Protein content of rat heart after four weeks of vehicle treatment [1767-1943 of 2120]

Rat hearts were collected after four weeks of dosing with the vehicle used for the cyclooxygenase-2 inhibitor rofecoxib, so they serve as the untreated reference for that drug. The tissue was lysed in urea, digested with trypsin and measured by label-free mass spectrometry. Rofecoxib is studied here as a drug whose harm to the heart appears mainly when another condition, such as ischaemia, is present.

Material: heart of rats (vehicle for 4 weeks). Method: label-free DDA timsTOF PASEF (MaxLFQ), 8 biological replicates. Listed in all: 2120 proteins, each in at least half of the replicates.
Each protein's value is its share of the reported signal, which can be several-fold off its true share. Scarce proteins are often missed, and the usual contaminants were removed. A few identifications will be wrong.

1767. Eif3c – Eukaryotic translation initiation factor 3 subunit C | 40 ppm, seen in 7 of 8
1768. Gk – Glycerol kinase | 40 ppm, seen in 7 of 8
1769. Raph1 – Ras association (RalGDS/AF-6) and pleckstrin homology domains 1 | 40 ppm, seen in 7 of 8
1770. Psma2 – Proteasome subunit alpha type-2 | 40 ppm
1771. Gripap1 – GRIP1-associated protein 1 | 40 ppm
1772. Gbp7 – Guanylate binding protein 7 | 40 ppm, seen in 6 of 8
1773. Scfd1 – Sec1 family domain-containing protein 1 | 40 ppm
1774. Arfgef2 – Brefeldin A-inhibited guanine nucleotide-exchange protein 2 | 40 ppm, seen in 7 of 8
1775. Safb – Scaffold attachment factor B1 | 40 ppm
1776. Rpl36a – Large ribosomal subunit protein eL42 | 40 ppm, seen in 7 of 8
1777. Coa7 – Cytochrome c oxidase assembly factor 7 | 40 ppm, seen in 5 of 8
1778. Carm1 – Histone-arginine methyltransferase CARM1 | 40 ppm
1779. Nme3 – Nucleoside diphosphate kinase | 40 ppm
1780. Tmx1 – Thioredoxin-related transmembrane protein 1 | 39 ppm, seen in 6 of 8
1781. Stx4 – Syntaxin-4 | 39 ppm
1782. Ube2n – Ubiquitin-conjugating enzyme E2 N | 39 ppm, seen in 7 of 8
1783. Osbpl1a – Oxysterol-binding protein-related protein 1 | 39 ppm, seen in 5 of 8
1784. Pter – Phosphotriesterase-related protein | 39 ppm
1785. Rbm39 – RNA-binding motif protein 39 | 39 ppm, seen in 7 of 8
1786. Fyco1 – FYVE and coiled-coil domain autophagy adaptor 1 | 39 ppm, seen in 6 of 8
1787. Fbl – rRNA 2'-O-methyltransferase fibrillarin | 39 ppm, seen in 5 of 8
1788. Palm – Paralemmin-1 | 39 ppm, seen in 6 of 8
1789. Rpap3 – RNA polymerase II-associated protein 3 | 39 ppm, seen in 5 of 8
1790. Tanc1 – Protein TANC1 | 39 ppm, seen in 5 of 8
1791. Ubxn1 – UBX domain-containing protein 1 | 38 ppm, seen in 5 of 8
1792. Hsdl1 – Inactive hydroxysteroid dehydrogenase-like protein 1 | 38 ppm, seen in 7 of 8
1793. Fdxr – NADPH:adrenodoxin oxidoreductase, mitochondrial | 38 ppm, seen in 7 of 8
1794. Psmb4 – Proteasome subunit beta type-4 | 38 ppm, seen in 5 of 8
1795. Cadm3 – Cell adhesion molecule 3 | 38 ppm, seen in 5 of 8
1796. Wdr77 – Methylosome protein WDR77 | 38 ppm, seen in 7 of 8
1797. Rab1A – Ras-related protein Rab-1A | 38 ppm, seen in 5 of 8
1798. Camk2g – Calcium/calmodulin-dependent protein kinase type II subunit gamma | 38 ppm, seen in 7 of 8
1799. Rad23b – UV excision repair protein RAD23 homolog B | 38 ppm, seen in 4 of 8
1800. Copg1 – Coatomer subunit gamma | 38 ppm
1801. Vps13c – Vacuolar protein sorting 13 homolog C | 37 ppm, seen in 6 of 8
1802. Rnmt – mRNA cap guanine-N(7) methyltransferase | 37 ppm, seen in 6 of 8
1803. Mecp2 – Methyl-CpG-binding protein 2 | 37 ppm
1804. Ciao1 – Probable cytosolic iron-sulfur protein assembly protein CIAO1 | 37 ppm, seen in 6 of 8
1805. Rap1gap2 – RAP1 GTPase-activating protein 2 | 37 ppm
1806. Eif5 – Eukaryotic translation initiation factor 5 | 37 ppm, seen in 7 of 8
1807. Mcrip2 – MAPK-regulated co-repressor-interacting protein 2 | 37 ppm, seen in 6 of 8
1808. Pfdn4 – Prefoldin subunit 4 | 37 ppm
1809. Rnaset2-ps1 – Ribonuclease T2 | 37 ppm, seen in 6 of 8
1810. Cops6 – COP9 signalosome complex subunit 6 | 37 ppm, seen in 7 of 8
1811. Sugp2 – SURP and G patch domain-containing 2 | 37 ppm, seen in 5 of 8
1812. Pdap1 – 28 kDa heat- and acid-stable phosphoprotein | 37 ppm
1813. Cryzl2 – Tumor protein p53 inducible protein 3 | 37 ppm
1814. Ipo7 – Importin 7 | 37 ppm
1815. Fth1 – Ferritin heavy chain | 37 ppm, seen in 7 of 8
1816. Hmbs – hydroxymethylbilane synthase | 37 ppm, seen in 7 of 8
1817. Abcd1 – ATP-binding cassette sub-family D member 1 | 36 ppm
1818. Prkaa1 – 5'-AMP-activated protein kinase catalytic subunit alpha-1 | 36 ppm, seen in 7 of 8
1819. Sdcbp – Syntenin-1 | 36 ppm, seen in 4 of 8
1820. Tbcb – RCG53953, isoform CRA_a | 36 ppm, seen in 7 of 8
1821. Ank3 – Ankyrin-3 | 36 ppm, seen in 7 of 8
1822. Rtraf – RNA transcription, translation and transport factor protein | 36 ppm, seen in 5 of 8
1823. Atp6v1h – V-type proton ATPase subunit H | 36 ppm
1824. Gtpbp6 – GTP-binding protein 6 (putative) | 36 ppm, seen in 7 of 8
1825. Cdkn1b – Cyclin-dependent kinase inhibitor 1B | 36 ppm
1826. Taf15 – TATA-box-binding protein-associated factor 15 | 35 ppm
1827. Hnrnph1 – Heterogeneous nuclear ribonucleoprotein H | 35 ppm, seen in 6 of 8
1828. Igf2r – Insulin-like growth factor 2 receptor | 35 ppm
1829. Eps15l1 – Epidermal growth factor receptor pathway substrate 15-like 1 | 35 ppm, seen in 7 of 8
1830. Metap1 – Methionine aminopeptidase | 35 ppm
1831. Capn1 – Calpain-1 catalytic subunit | 35 ppm, seen in 7 of 8
1832. Nudt13 – NAD(+) diphosphatase | 35 ppm, seen in 5 of 8
1833. Mmab – Metabolism of cobalamin-associated B | 34 ppm
1834. Fbxo30 – F-box only protein 30 | 34 ppm, seen in 7 of 8
1835. ENSRNOG00000065195 – Neuroblast differentiation-associated protein AHNAK | 34 ppm, seen in 4 of 8
1836. Lims2 – LIM and senescent cell antigen-like-containing domain protein | 34 ppm, seen in 7 of 8
1837. Cpamd8 – C3 and PZP-like, alpha-2-macroglobulin domain-containing 8 | 34 ppm, seen in 7 of 8
1838. Rangap1 – RAN GTPase-activating protein 1 | 34 ppm, seen in 6 of 8
1839. Top1 – DNA topoisomerase 1 | 34 ppm, seen in 7 of 8
1840. Rnf114 – RING-type E3 ubiquitin transferase | 34 ppm, seen in 5 of 8
1841. Pithd1 – PITH domain-containing 1 | 34 ppm, seen in 5 of 8
1842. Dguok – Deoxyguanosine kinase | 34 ppm, seen in 5 of 8
1843. Nub1 – Negative regulator of ubiquitin-like proteins 1 | 34 ppm
1844. Ppp6r3 – Protein phosphatase 6, regulatory subunit 3 | 33 ppm, seen in 6 of 8
1845. Vps36 – Vacuolar protein-sorting-associated protein 36 | 33 ppm, seen in 6 of 8
1846. Nomo1 – Nodal modulator 1 | 33 ppm
1847. Abhd16a – Phosphatidylserine lipase ABHD16A | 33 ppm, seen in 6 of 8
1848. Usp10 – Ubiquitin carboxyl-terminal hydrolase 10 | 33 ppm
1849. Pfas – phosphoribosylformylglycinamidine synthase | 33 ppm, seen in 6 of 8
1850. Zc3h15 – Zinc finger CCCH domain-containing protein 15 | 33 ppm, seen in 5 of 8
1851. Mrps18a – Mitochondrial ribosomal protein S18A | 33 ppm, seen in 4 of 8
1852. Coasy – Coenzyme A synthase | 33 ppm, seen in 7 of 8
1853. Otud4 – ubiquitinyl hydrolase 1 | 33 ppm
1854. Grhpr – Glyoxylate and hydroxypyruvate reductase | 33 ppm, seen in 5 of 8
1855. Hectd1 – E3 ubiquitin-protein ligase | 33 ppm, seen in 7 of 8
1856. Ppp2r2d – Serine/threonine-protein phosphatase 2A 55 kDa regulatory subunit B | 33 ppm, seen in 7 of 8
1857. Abce1 – ATP-binding cassette subfamily E member 1 | 33 ppm
1858. Myadm – Myeloid-associated differentiation marker | 32 ppm, seen in 7 of 8
1859. Xpo1 – Exportin-1 | 32 ppm, seen in 7 of 8
1860. AABR07071101.1 – Gp_dh_N domain-containing protein | 32 ppm, seen in 6 of 8
1861. Mon2 – Protein MON2 homolog | 32 ppm
1862. Rabgap1 – RAB GTPase-activating protein 1 | 32 ppm, seen in 6 of 8
1863. Acox1 – Peroxisomal acyl-coenzyme A oxidase 1 | 32 ppm
1864. Serpinf2 – Serpin family F member 2 | 32 ppm
1865. Slc25a5 – ADP/ATP translocase 2 | 32 ppm, seen in 6 of 8
1866. Bst2 – Bone marrow stromal antigen 2 | 32 ppm
1867. Ccdc9b – Coiled-coil domain-containing 9B | 32 ppm
1868. Armcx3 – Armadillo repeat-containing X-linked protein 3 | 32 ppm, seen in 7 of 8
1869. Eefsec – Eukaryotic elongation factor, selenocysteine-tRNA-specific | 32 ppm
1870. Myl1 – Myosin light chain 1/3, skeletal muscle isoform | 31 ppm, seen in 5 of 8
1871. Rab3gap1 – Rab3 GTPase-activating protein catalytic subunit | 31 ppm
1872. Psmb5 – Proteasome subunit beta | 31 ppm, seen in 4 of 8
1873. Dbn1 – Drebrin | 31 ppm, seen in 7 of 8
1874. Cacna2d1 – Voltage-dependent calcium channel subunit alpha-2/delta-1 | 31 ppm
1875. Wdr45b – WD repeat domain 45B | 31 ppm, seen in 6 of 8
1876. Tkfc – Triokinase/FMN cyclase | 31 ppm, seen in 7 of 8
1877. Ube3a – Ubiquitin-protein ligase E3A | 30 ppm
1878. Yars2 – Tyrosine--tRNA ligase | 30 ppm, seen in 6 of 8
1879. Lamtor1 – Ragulator complex protein LAMTOR1 | 30 ppm, seen in 7 of 8
1880. Eif2a – Eukaryotic translation initiation factor 2A | 30 ppm, seen in 7 of 8
1881. Lars2 – leucine--tRNA ligase | 30 ppm, seen in 4 of 8
1882. Dkc1 – H/ACA ribonucleoprotein complex subunit DKC1 | 30 ppm, seen in 7 of 8
1883. Psmd12 – Proteasome 26S subunit, non-ATPase 12 | 30 ppm, seen in 4 of 8
1884. Ankmy2 – Ankyrin repeat and MYND domain-containing 2 | 30 ppm, seen in 5 of 8
1885. Acsl6 – Long-chain-fatty-acid--CoA ligase | 30 ppm, seen in 6 of 8
1886. Srp68 – Signal recognition particle subunit SRP68 | 30 ppm, seen in 7 of 8
1887. Cacna1c – Voltage-dependent L-type calcium channel subunit alpha-1C | 30 ppm, seen in 4 of 8
1888. Tbce – Tubulin-specific chaperone E | 30 ppm, seen in 7 of 8
1889. Tmem63b – Transmembrane protein 63B | 29 ppm, seen in 7 of 8
1890. Mtif2 – Mitochondrial translational initiation factor 2 | 29 ppm, seen in 5 of 8
1891. Appl2 – DCC-interacting protein 13-beta | 29 ppm, seen in 7 of 8
1892. Slc44a2 – Choline transporter-like protein | 29 ppm, seen in 5 of 8
1893. Fgf1 – Fibroblast growth factor 1 | 29 ppm, seen in 7 of 8
1894. Timm8a – Mitochondrial import inner membrane translocase subunit Tim8 A | 29 ppm, seen in 7 of 8
1895. Tor1aip1 – Torsin-1A-interacting protein 1 | 29 ppm, seen in 7 of 8
1896. Hnrnpul1 – Heterogeneous nuclear ribonucleoprotein U-like 1 | 28 ppm
1897. Lnpk – Endoplasmic reticulum junction formation protein lunapark | 28 ppm, seen in 6 of 8
1898. Mrps5 – Mitochondrial ribosomal protein S5 | 28 ppm, seen in 5 of 8
1899. Mapre3 – Microtubule-associated protein RP/EB family member 3 | 28 ppm, seen in 5 of 8
1900. Rmdn3 – Regulator of microtubule dynamics protein 3 | 28 ppm, seen in 6 of 8
1901. Rbbp9 – Serine hydrolase RBBP9 | 28 ppm, seen in 6 of 8
1902. Hcfc1 – Host cell factor 1 | 28 ppm
1903. Golga4 – Golgin subfamily A member 4 | 28 ppm, seen in 7 of 8
1904. Ctsz – Cathepsin Z | 28 ppm, seen in 5 of 8
1905. Srpk3 – SRSF protein kinase 3 | 28 ppm, seen in 5 of 8
1906. Ythdf1 – YTH N(6)-methyladenosine RNA-binding protein 1 | 28 ppm
1907. Pde3a – cGMP-inhibited 3',5'-cyclic phosphodiesterase 3A | 28 ppm, seen in 7 of 8
1908. Slc20a2 – Sodium-dependent phosphate transporter 2 | 28 ppm, seen in 5 of 8
1909. Nfkb1 – Nuclear factor NF-kappa-B p105 subunit | 28 ppm, seen in 6 of 8
1910. Prob1 – Proline-rich basic protein 1 | 28 ppm, seen in 5 of 8
1911. Phkb – Phosphorylase b kinase regulatory subunit | 28 ppm, seen in 6 of 8
1912. Ciao3 – Cytosolic iron-sulfur assembly component 3 | 27 ppm, seen in 6 of 8
1913. Crybg3 – Crystallin beta-gamma domain-containing 3 | 27 ppm
1914. Dcaf7 – DDB1 and CUL4-associated factor 7 | 27 ppm, seen in 4 of 8
1915. Gga1 – Golgi-associated, gamma adaptin ear-containing, ARF-binding protein 1 | 27 ppm, seen in 6 of 8
1916. Ranbp2 – RAN-binding protein 2 | 27 ppm
1917. Ptgfrn – Prostaglandin F2 receptor negative regulator | 27 ppm
1918. Coro1b – Coronin-1B | 27 ppm, seen in 4 of 8
1919. Mtdh – Protein LYRIC | 27 ppm, seen in 6 of 8
1920. Fam210b – Family with sequence similarity 210, member B | 27 ppm
1921. Fhl3 – Four and a half LIM domains 3 | 27 ppm, seen in 7 of 8
1922. Rpl18a – 60S ribosomal protein L18a | 27 ppm, seen in 5 of 8
1923. Nudt4 – Diphosphoinositol polyphosphate phosphohydrolase 2 | 27 ppm, seen in 6 of 8
1924. Chmp4b – Charged multivesicular body protein 4B | 27 ppm, seen in 5 of 8
1925. Acbd3 – Golgi resident protein GCP60 | 26 ppm, seen in 6 of 8
1926. Slc25a42 – Mitochondrial coenzyme A transporter SLC25A42 | 26 ppm, seen in 5 of 8
1927. Rtn1 – Reticulon-1 | 26 ppm, seen in 6 of 8
1928. Actr1a – Alpha-centractin | 26 ppm, seen in 4 of 8
1929. Ap3d1 – Adaptor-related protein complex 3 subunit delta 1 | 26 ppm, seen in 4 of 8
1930. Recql – ATP-dependent DNA helicase Q1 | 26 ppm, seen in 5 of 8
1931. Crppa – D-ribitol-5-phosphate cytidylyltransferase | 26 ppm, seen in 4 of 8
1932. Sars1 – serine--tRNA ligase | 26 ppm, seen in 5 of 8
1933. Fyn – Tyrosine-protein kinase Fyn | 26 ppm, seen in 4 of 8
1934. Jpt1 – Jupiter microtubule associated homolog 1 | 26 ppm
1935. Sphkap – A-kinase anchor protein SPHKAP | 26 ppm
1936. Mapk12 – mitogen-activated protein kinase | 26 ppm, seen in 6 of 8
1937. Cdc42bpb – Serine/threonine-protein kinase MRCK beta | 26 ppm, seen in 5 of 8
1938. Yap1 – Transcriptional coactivator YAP1 | 26 ppm, seen in 6 of 8
1939. RGD1563835 – 60S ribosomal protein L27 | 25 ppm, seen in 5 of 8
1940. Lpin1 – phosphatidate phosphatase | 25 ppm, seen in 5 of 8
1941. Sf3b2 – Splicing factor 3b, subunit 2 | 25 ppm, seen in 7 of 8
1942. Col6a6 – Collagen type VI alpha 6 chain | 25 ppm, seen in 4 of 8
1943. Sun1 – Sad1 and UNC84 domain-containing 1 | 25 ppm